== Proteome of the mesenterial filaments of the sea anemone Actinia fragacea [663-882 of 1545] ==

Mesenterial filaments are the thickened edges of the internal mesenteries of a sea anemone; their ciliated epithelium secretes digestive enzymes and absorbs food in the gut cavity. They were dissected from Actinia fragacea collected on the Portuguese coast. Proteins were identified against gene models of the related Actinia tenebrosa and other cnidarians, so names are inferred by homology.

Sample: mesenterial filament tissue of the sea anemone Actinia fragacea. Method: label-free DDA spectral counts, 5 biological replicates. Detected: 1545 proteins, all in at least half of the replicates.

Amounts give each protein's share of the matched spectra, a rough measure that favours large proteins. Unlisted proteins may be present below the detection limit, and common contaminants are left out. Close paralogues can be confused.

Rank	Gene	Protein	Share (%)	Found in
663	LOC116293513	Dihydropyrimidine dehydrogenase	0.037	4/5
664	LOC116295133	Uncharacterized protein LOC116295133	0.037	4/5
665	LOC116293333	Carboxypeptidase B-like	0.037	3/5
666	LOC116300941	Uncharacterized protein LOC116300941	0.037	5/5
667	LOC116306151	SAP domain-containing ribonucleoprotein-like	0.037	5/5
668	LOC116291873	Myosin-2 essential light chain-like	0.037	5/5
669	LOC116304728	Protein LSM14 homolog A-like	0.037	5/5
670	LOC116301048	Serine/threonine-protein phosphatase 6 regulatory subunit 3-like	0.037	5/5
671	LOC116296882	EF-hand calcium-binding domain-containing protein 1-like	0.037	4/5
672	LOC116308302	Lipoxygenase homology domain-containing protein 1-like	0.037	5/5
673	LOC116290231	Uncharacterized protein LOC116290231	0.037	5/5
674	LOC116294986	Uncharacterized protein LOC116294986	0.037	5/5
675	LOC116294963	Reticulocalbin-3	0.037	5/5
676	LOC116303721	Protein phosphatase 1 regulatory subunit 12B-like	0.036	3/5
677	LOC116293405	Uncharacterized protein LOC116293405	0.036	3/5
678	LOC116298724	Uncharacterized protein LOC116298724	0.036	5/5
679	LOC116292475	Vesicle-associated membrane protein-associated protein B-like	0.036	5/5
680	LOC116303942	SH3 domain-containing kinase-binding protein 1-like	0.036	5/5
681	LOC116303122	S-formylglutathione hydrolase	0.036	5/5
682	LOC116301138	60S ribosomal protein L27	0.036	5/5
683	LOC116289578	arginine--tRNA ligase	0.036	3/5
684	LOC116307888	Pre-mRNA-processing factor 40 homolog B-like	0.036	5/5
685	LOC116303457	Ornithine aminotransferase	0.036	5/5
686	LOC116295430	Collagen alpha-1(I) chain-like	0.036	5/5
687	LOC116298273	Cdc42-interacting protein 4 homolog	0.036	5/5
688	LOC116303855	Transcription factor BTF3	0.036	5/5
689	LOC116301410	Aminomethyltransferase	0.035	4/5
690	LOC116307150	methionine adenosyltransferase	0.035	5/5
691	LOC116304740	Alpha-N-acetylglucosaminidase	0.035	5/5
692	LOC116299669	Cuticle collagen 1-like	0.035	5/5
693	LOC116295166	Synaptic vesicle membrane protein VAT-1 homolog	0.035	4/5
694	LOC116304236	Uncharacterized protein LOC116304236	0.035	5/5
695	P61915	DELTA-actitoxin-Ate1a	0.035	4/5
696	LOC116291980	ADAM10 endopeptidase	0.035	5/5
697	LOC116287649	26S proteasome non-ATPase regulatory subunit 2	0.035	5/5
698	LOC116288782	UDP-glucose 4-epimerase	0.035	5/5
699	LOC116295397	Uncharacterized protein LOC116295397	0.035	5/5
700	LOC116301324	Deleted in malignant brain tumors 1 protein-like	0.035	5/5
701	LOC116287113	60S ribosomal protein L26-like	0.035	3/5
702	LOC116290634	Dolichyl-diphosphooligosaccharide--protein glycosyltransferase subunit 1	0.035	3/5
703	LOC116307395	Succinate--CoA ligase	0.034	5/5
704	LOC116289970	Large ribosomal subunit protein eL33	0.034	5/5
705	LOC116301426	Ubiquitin-conjugating enzyme E2 N	0.034	5/5
706	LOC116301653	26S proteasome regulatory subunit 10B	0.034	5/5
707	LOC116302224	Pyruvate carboxylase	0.034	5/5
708	LOC116301682	AP-3 complex subunit delta	0.034	5/5
709	LOC116299322	Eukaryotic translation initiation factor 4B-like isoform X1	0.034	5/5
710	LOC116305313	Androglobin-like isoform X1	0.034	4/5
711	LOC116306842	glutathione transferase	0.034	5/5
712	LOC116296668	Beta-lactamase-like 1	0.034	5/5
713	LOC116299278	aldehyde dehydrogenase (NAD(+))	0.034	4/5
714	LOC116307006	4-hydroxy-2-oxoglutarate aldolase, mitochondrial	0.034	5/5
715	LOC116287896	Complement component 1 Q subcomponent-binding protein, mitochondrial-like	0.034	5/5
716	LOC116296610	Inositol-1-monophosphatase	0.034	5/5
717	LOC116297258	cAMP-dependent protein kinase type I-alpha regulatory subunit-like	0.034	5/5
718	LOC116303172	SH3 domain-binding glutamic acid-rich-like protein 3	0.034	4/5
719	LOC116296827	Cytosol aminopeptidase	0.034	5/5
720	LOC116306046	Uncharacterized protein LOC116306046	0.034	5/5
721	LOC116288024	GPI-anchored protein pfl2	0.034	5/5
722	LOC116295783	non-specific serine/threonine protein kinase	0.034	5/5
723	LOC116288841	RNA-binding protein FUS-like isoform X1	0.034	5/5
724	LOC116303826	Heat shock protein beta-6-like	0.034	5/5
725	LOC116286881	Small ribosomal subunit protein uS12	0.034	5/5
726	LOC116304706	guanylate cyclase	0.034	5/5
727	LOC116306956	Uncharacterized protein LOC116306956	0.034	4/5
728	LOC116290960	Small ribosomal subunit protein uS10	0.034	5/5
729	LOC116293620	Glyoxalase domain-containing protein 4-like	0.034	5/5
730	LOC116287356	N-acetylglucosamine-6-sulfatase-like	0.034	5/5
731	LOC116295739	Huntingtin-interacting protein K-like	0.033	5/5
732	LOC116288778	Ataxin-2 homolog isoform X1	0.033	5/5
733	LOC116297087	Electron transfer flavoprotein subunit alpha	0.033	3/5
734	LOC116290057	Sperm-associated antigen 6	0.033	4/5
735	LOC116289952	Glutathione reductase	0.033	5/5
736	LOC116304682	NADH dehydrogenase [ubiquinone] flavoprotein 1, mitochondrial	0.033	4/5
737	LOC116289651	mRNA (guanine-N(7))-methyltransferase	0.033	5/5
738	LOC116294627	Heterogeneous nuclear ribonucleoprotein K-like	0.033	4/5
739	LOC116302368	Cilia- and flagella-associated protein 52	0.033	5/5
740	LOC116299747	Hydroxysteroid dehydrogenase-like protein 2	0.033	5/5
741	LOC116307656	Uncharacterized protein LOC116307656	0.033	5/5
742	LOC116286949	dCMP deaminase	0.033	5/5
743	LOC116291519	Large ribosomal subunit protein eL21	0.033	5/5
744	LOC116303859	Cdc42 homolog	0.033	5/5
745	LOC116291000	Uncharacterized protein LOC116291000	0.033	5/5
746	LOC116300037	Basic leucine zipper and W2 domain-containing protein 1-like	0.033	5/5
747	LOC116307994	Uncharacterized protein LOC116307994	0.033	5/5
748	LOC116291949	Coactosin-like protein	0.032	4/5
749	LOC116289455	glutamate carboxypeptidase II	0.032	3/5
750	LOC116304251	acetyl-CoA C-acetyltransferase	0.032	3/5
751	LOC116290545	Uncharacterized protein LOC116290545	0.032	3/5
752	LOC116290380	T-complex protein 1 subunit zeta-like	0.032	3/5
753	LOC116307658	Uncharacterized protein LOC116307658	0.032	5/5
754	LOC116296801	Endophilin-A3-like	0.032	5/5
755	LOC116305663	Calmodulin-like	0.032	3/5
756	LOC116292285	Marginal zone B- and B1-cell-specific protein-like	0.032	3/5
757	LOC116297751	Microtubule-associated protein 1B-like	0.032	3/5
758	LOC116299494	Protein lethal(2)essential for life-like	0.032	4/5
759	LOC116303144	40S ribosomal protein S25	0.032	5/5
760	LOC116299572	Proteasome subunit alpha type	0.032	5/5
761	LOC116301747	ZP domain-containing protein-like isoform X1	0.032	5/5
762	LOC116298266	Uncharacterized protein LOC116298266	0.032	5/5
763	LOC116304731	Programmed cell death protein 5	0.032	5/5
764	LOC116299574	Collagen alpha-1(I) chain-like isoform X1	0.032	5/5
765	LOC116294872	Deaminated glutathione amidase-like	0.031	5/5
766	LOC116291430	Protein LZIC-like	0.031	5/5
767	LOC116286380	Intraflagellar transport protein 81 homolog	0.031	5/5
768	LOC116297031	N(G),N(G)-dimethylarginine dimethylaminohydrolase 1-like	0.031	5/5
769	LOC116297465	Protein PRRC1-like	0.031	5/5
770	LOC116300186	Uncharacterized protein LOC116300186	0.031	3/5
771	LOC116305138	Succinate--CoA ligase	0.031	3/5
772	LOC116291189	Sushi, von Willebrand factor type A, EGF and pentraxin domain-containing protein 1-like	0.031	3/5
773	LOC116296881	Protein FAM49B-like	0.031	3/5
774	LOC116306122	T-complex protein 1 subunit gamma	0.031	3/5
775	LOC116287700	Acetyl-coenzyme A synthetase	0.031	3/5
776	LOC116307492	Isocitrate dehydrogenase	0.031	4/5
777	LOC116303842	peptidylprolyl isomerase	0.031	5/5
778	LOC116286396	Succinate--CoA ligase	0.03	3/5
779	LOC116304353	Thioredoxin domain-containing protein 9	0.03	5/5
780	LOC116287876	Serine/threonine-protein phosphatase	0.03	5/5
781	LOC116294833	Uroporphyrinogen decarboxylase	0.03	4/5
782	LOC116286839	Zyxin	0.03	5/5
783	LOC116292347	Neurofilament heavy polypeptide-like	0.03	5/5
784	LOC116292511	3-hydroxyisobutyryl-CoA hydrolase, mitochondrial	0.03	4/5
785	LOC116297697	Protein PRRC2C-like	0.03	4/5
786	LOC116290636	Septin	0.03	5/5
787	LOC116308156	Phospholipase A-2-activating protein-like	0.03	5/5
788	LOC116286583	Heterogeneous nuclear ribonucleoproteins A2/B1-like	0.03	5/5
789	LOC116292594	Ragulator complex protein LAMTOR1	0.03	5/5
790	LOC116289775	Enhancer of mRNA-decapping protein 4-like isoform X1	0.03	5/5
791	LOC116297612	Ras GTPase-activating protein-binding protein 1-like	0.03	5/5
792	LOC116289095	C-1-tetrahydrofolate synthase, cytoplasmic	0.03	5/5
793	LOC116290842	Uncharacterized protein LOC116290842	0.03	4/5
794	LOC116289405	Histone H3-like	0.03	4/5
795	LOC116294964	Large ribosomal subunit protein uL29	0.029	4/5
796	LOC116301962	Structural maintenance of chromosomes protein	0.029	4/5
797	LOC116297235	Cytochrome b-c1 complex subunit 2, mitochondrial-like	0.029	5/5
798	LOC116287466	Uncharacterized protein LOC116287466	0.029	5/5
799	LOC116308103	Protein/nucleic acid deglycase DJ-1-like	0.029	5/5
800	LOC116297379	Charged multivesicular body protein 2a-like	0.029	4/5
801	LOC116297631	Cysteine-rich protein 2-like	0.029	5/5
802	LOC116293718	CSC1-like protein ERD4	0.029	5/5
803	LOC116291778	Protein CDV3 homolog	0.029	5/5
804	LOC116308026	Pre-mRNA-processing factor 19	0.029	5/5
805	LOC116303703	Dynein axonemal intermediate chain 4	0.029	4/5
806	LOC116301445	MICOS complex subunit MIC19-like	0.029	5/5
807	LOC116305318	c-Myc-binding protein-like	0.029	5/5
808	LOC116286335	sodium/hydrogen exchanger 10-like	0.029	4/5
809	LOC116292839	Histone H2B	0.028	4/5
810	LOC116308064	Adenylate kinase 9-like	0.028	4/5
811	LOC116291758	Pancreatic lipase-related protein 2-like isoform X1	0.028	5/5
812	LOC116304666	Protein phosphatase 1 regulatory subunit 7-like	0.028	4/5
813	LOC116293898	Asparagine--tRNA ligase, cytoplasmic	0.028	5/5
814	LOC116287824	Neurotrypsin-like	0.028	4/5
815	LOC116298306	Collagen alpha-4(VI) chain-like isoform X1	0.028	4/5
816	LOC116294898	Striatin-like	0.028	4/5
817	LOC116304252	Parkin coregulated gene protein homolog	0.028	4/5
818	LOC116307005	Uncharacterized protein LOC116307005	0.028	5/5
819	LOC116288652	Heat shock cognate 70 kDa protein-like	0.028	3/5
820	LOC116301726	RNA-binding protein Nova-1-like isoform X1	0.028	3/5
821	LOC116290932	Uncharacterized protein LOC116290932	0.028	4/5
822	LOC116292888	Heterogeneous nuclear ribonucleoprotein A1-like	0.027	3/5
823	LOC116302625	Uncharacterized protein LOC116302625	0.027	3/5
824	LOC116294064	Transcobalamin-2-like	0.027	5/5
825	LOC116287341	Ubiquitin carboxyl-terminal hydrolase	0.027	5/5
826	LOC116305190	NPC intracellular cholesterol transporter 2-like	0.027	5/5
827	LOC116292694	Hemicentin-2-like	0.027	5/5
828	LOC116307767	Isocitrate dehydrogenase	0.027	5/5
829	LOC116292139	Large ribosomal subunit protein uL5	0.027	5/5
830	LOC116303155	Fibropellin-1-like isoform X1	0.027	5/5
831	LOC116287609	Uncharacterized protein LOC116287609	0.027	5/5
832	LOC116291126	Myosin-2 essential light chain-like	0.027	4/5
833	LOC116286305	Prefoldin subunit 3	0.027	5/5
834	LOC116294908	Uncharacterized protein LOC116294908	0.027	5/5
835	LOC116291007	CD59 glycoprotein-like	0.027	5/5
836	LOC116294643	Protein diaphanous homolog 2-like isoform X1	0.027	5/5
837	LOC116297886	Uncharacterized protein LOC116297886	0.027	5/5
838	LOC116298534	Glutamate dehydrogenase	0.027	5/5
839	LOC116286728	D-lactate dehydrogenase (cytochrome)	0.027	5/5
840	LOC116306254	Mitochondrial import inner membrane translocase subunit	0.027	5/5
841	LOC116290248	Uncharacterized protein LOC116290248	0.027	5/5
842	LOC116289948	Eukaryotic translation initiation factor 4 gamma 2	0.027	5/5
843	LOC116307820	Small glutamine-rich tetratricopeptide repeat-containing protein alpha-like	0.027	5/5
844	LOC116288847	L-dopachrome isomerase	0.027	5/5
845	LOC116298179	Protein polybromo-1-like	0.027	5/5
846	LOC116303334	Switch-associated protein 70-like	0.027	3/5
847	LOC116289584	Membrane-associated progesterone receptor component 1-like	0.027	4/5
848	LOC116290039	Uncharacterized protein LOC116290039	0.027	4/5
849	LOC116287162	SWI/SNF complex subunit SMARCC2-like	0.026	4/5
850	LOC116295306	Peroxin-19	0.026	4/5
851	LOC116300761	Uncharacterized protein LOC116300761	0.026	3/5
852	LOC116288759	Stereocilin-like	0.026	3/5
853	LOC116305057	Sorbin and SH3 domain-containing protein 1 homolog isoform X1	0.026	3/5
854	LOC116290550	Uncharacterized protein LOC116290550	0.026	3/5
855	LOC116301462	Calcium homeostasis modulator protein 5-like	0.025	5/5
856	LOC116301760	Large ribosomal subunit protein eL22	0.025	5/5
857	LOC116295876	Osteoclast-stimulating factor 1	0.025	5/5
858	LOC116295640	T-complex protein 1 subunit epsilon	0.025	5/5
859	LOC116291280	Dynactin subunit 1	0.025	5/5
860	LOC116303270	Pyruvate dehydrogenase E1 component subunit beta	0.025	5/5
861	LOC116293368	Uncharacterized protein LOC116293368	0.025	5/5
862	LOC116295634	Prohibitin	0.025	5/5
863	LOC116294139	Small ribosomal subunit protein RACK1	0.025	3/5
864	LOC116287389	Dynein intermediate chain 2, ciliary-like	0.025	3/5
865	LOC116293840	Protein lin-7 homolog	0.025	5/5
866	LOC116304035	Eukaryotic translation initiation factor 3 subunit M	0.025	5/5
867	LOC116295183	Cytochrome P450 4V2-like	0.025	5/5
868	LOC116305516	GrpE protein homolog	0.025	5/5
869	LOC116308773	Copper transport protein ATOX1	0.025	5/5
870	LOC116305047	Probable protein disulfide-isomerase A4 isoform X2	0.025	5/5
871	LOC116288635	Uncharacterized protein LOC116288635	0.025	5/5
872	LOC116298079	Coatomer subunit beta	0.025	4/5
873	LOC116294355	Nidogen-like	0.025	5/5
874	LOC116292606	Coiled-coil domain-containing protein 22 homolog	0.025	5/5
875	LOC116290328	NADH-ubiquinone oxidoreductase subunit 8-like	0.025	5/5
876	LOC116304452	Pleckstrin homology domain-containing family F member 2-like	0.025	5/5
877	LOC116303605	Large ribosomal subunit protein eL24	0.025	5/5
878	LOC116292800	Prominin-1-A-like isoform X1	0.025	5/5
879	LOC116297525	Guanine nucleotide-binding protein subunit beta-1	0.025	5/5
880	LOC116300145	Prohibitin	0.025	5/5
881	LOC116286482	Large ribosomal subunit protein eL34	0.025	5/5
882	LOC116301744	ZP domain-containing protein-like	0.025	5/5